BPI fold-containing family A member 1 (BPIFA1), Sus scrofa

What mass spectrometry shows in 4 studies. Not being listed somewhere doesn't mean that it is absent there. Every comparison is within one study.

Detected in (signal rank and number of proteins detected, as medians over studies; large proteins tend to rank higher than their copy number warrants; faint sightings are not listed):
  vocal fold [no. 82 of 1600 (1 study)]
  stomach fundus [no. 1600 of 2400 (1 study)]
  pancreatic ductal organoids [no. 4800 of 8300 (1 study)]

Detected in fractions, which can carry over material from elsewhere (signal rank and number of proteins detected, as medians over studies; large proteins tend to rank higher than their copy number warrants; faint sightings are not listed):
  blood plasma, depleted of abundant proteins [no. 280 of 1100 (1 study)]

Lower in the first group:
  blood plasma of female Yorkshire pigs depleted of abundant proteins, 36 h into the experiment; abdominal sepsis with early APRV vs sham laparotomy: 4.2-fold (n=4)